**Arabidopsis thaliana Protease Do-like 7 (DEGP7) [Q8RY22]**

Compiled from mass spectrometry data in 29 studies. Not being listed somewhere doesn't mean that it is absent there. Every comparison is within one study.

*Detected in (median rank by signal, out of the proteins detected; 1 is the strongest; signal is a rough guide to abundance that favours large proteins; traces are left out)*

mature pollen — #850 of 3700 (1 study)
cell suspension culture — #2100 of 4800 (1 study)
leaf — #2000 of 4300 (1 study)
seedling — #2200 of 5000 (12 studies, middle half 1500 to 2900)
root — #2600 of 6600 (5 studies, 1700 to 3100)
whole plant — #2400 of 4600 (4 studies, 1500 to 3700)
cultured cells — #2500 of 5100 (2 studies, 1300 to 3700)
shoot — #3000 of 6000 (3 studies, 2500 to 3100)
seed — #3900 of 7800 (1 study)

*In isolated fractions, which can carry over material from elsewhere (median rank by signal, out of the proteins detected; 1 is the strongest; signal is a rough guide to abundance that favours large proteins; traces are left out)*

hypocotyl, cytosol — #520 of 2900 (1 study)
cell suspension culture, soluble fraction — #1500 of 6000 (1 study)

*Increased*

imbibed (48 h) vs freshly harvested seeds, polysomal fraction [seeds of Arabidopsis thaliana accession Col-0]: 5.1-fold (n=3)
48 h white light vs 0 h (etiolated) [whole seedlings of Arabidopsis thaliana Col-0 grown 3 days in the dark]: 2.8-fold (n=3)
72 h white light vs 0 h (etiolated) [whole seedlings of Arabidopsis thaliana Col-0 grown 3 days in the dark]: 4-fold (n=3)
96 h white light vs 0 h (etiolated) [whole seedlings of Arabidopsis thaliana Col-0 grown 3 days in the dark]: 3.6-fold (n=3)
nitrogen starvation vs control with nitrogen, in atg5 knockout [Arabidopsis thaliana plants]: 1.6-fold (n=4)
nitrogen starvation vs control with nitrogen, in atg7 knockout [Arabidopsis thaliana plants]: 1.7-fold (n=4)
nitrogen starvation vs control with nitrogen, in atg8 nine-gene mutant [Arabidopsis thaliana plants]: 1.9-fold (n=4)

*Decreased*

Cvi-0 vs Col-0, imbibed seeds, monosomal fraction [seeds of Arabidopsis thaliana accession Cvi-0 vs seeds of Arabidopsis thaliana accession Col-0]: 3.1-fold (n=3)
Cvi-0 vs Col-0, imbibed seeds, polysomal fraction [seeds of Arabidopsis thaliana accession Cvi-0 vs seeds of Arabidopsis thaliana accession Col-0]: 5.4-fold (n=3)
carbon starvation vs control with carbon, in atg5 knockout [Arabidopsis thaliana plants]: 1.7-fold (n=4)
carbon starvation vs control with carbon, in atg7 knockout [Arabidopsis thaliana plants]: 1.7-fold (n=4)

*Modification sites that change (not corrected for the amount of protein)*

S552 phosphorylation (Q8RY22): phosphate vs phosphate-starved [Arabidopsis thaliana suspension cell cultures]: 7.5-fold higher (n=4)